## MSL4 (Mechanosensitive ion channel protein 4), Arabidopsis thaliana

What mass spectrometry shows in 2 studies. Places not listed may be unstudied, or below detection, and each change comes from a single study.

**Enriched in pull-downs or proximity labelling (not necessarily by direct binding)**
streptavidin pull-downs from roots of Arabidopsis thaliana seedlings fed biotin; CASP1-TurboID vs cytosolic TurboID: quantified only in CASP1-TurboID (n=3)
streptavidin pull-downs from 5-day-old Arabidopsis thaliana whole seedlings; TurboID-YFP-LTI6b pull-down vs no-bait background control, in cesa3je5: quantified only in je5 LTI6b bait (n=3)
streptavidin pull-downs from biotin-treated rhm1-1 mutant seedlings expressing TurboID-YFP-LTI6b vs streptavidin pull-downs from biotin-treated rhm1-1 mutant seedlings without TurboID construct; TurboID-YFP-LTI6b pull-down vs untagged rhm1-1 background: quantified only in LTI6b in rhm1-1 (n=3)
streptavidin pull-downs of biotinylated proteins from five-day-old Arabidopsis thaliana seedlings; TurboID-YFP-REM1.2 vs Col-0 without TurboID, both in control medium: quantified only in REM1.2 control (n=3)
streptavidin pull-downs of biotinylated proteins from five-day-old Arabidopsis thaliana seedlings; TurboID-YFP-REM1.2 vs Col-0 without TurboID, both in 0.5 M sorbitol for 15 min: quantified only in REM1.2 sorbitol (n=3)